**Fatty acid composition of subcutaneous B16F10 melanoma tumors in mice fed a high-oleic-acid diet**

B16F10 mouse melanoma cells were implanted under the skin of immunocompetent mice. The mice received a high-oleic-acid diet and vehicle by oral gavage, and the tumors were then extracted with methanol. The extracts were analysed by targeted negative-mode LC-MS for common 16- and 18-carbon fatty acids. These tumors are the untreated reference for a study of stearoyl-CoA desaturase (SCD) inhibition combined with dietary oleic acid restriction.

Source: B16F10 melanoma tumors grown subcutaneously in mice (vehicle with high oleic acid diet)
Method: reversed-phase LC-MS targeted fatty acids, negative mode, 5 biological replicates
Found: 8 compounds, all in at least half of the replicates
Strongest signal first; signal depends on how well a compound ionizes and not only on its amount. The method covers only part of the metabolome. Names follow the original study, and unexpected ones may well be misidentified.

FA 18:1
FA 16:0
FA 18:0
FA 18:2
FA 16:1
FA 18:3
FA 16:2
FA 16:3

Oleic acid (18:1) leads, followed by palmitic (16:0), stearic (18:0) and linoleic (18:2) acids, the usual dominant fatty acids of mammalian tissue. The diet is rich in oleic acid, so part of the tumor 18:1 may come from the diet rather than from synthesis in the tumor. Whole tumors also contain host stroma, immune cells and blood, all of which contribute to the signal.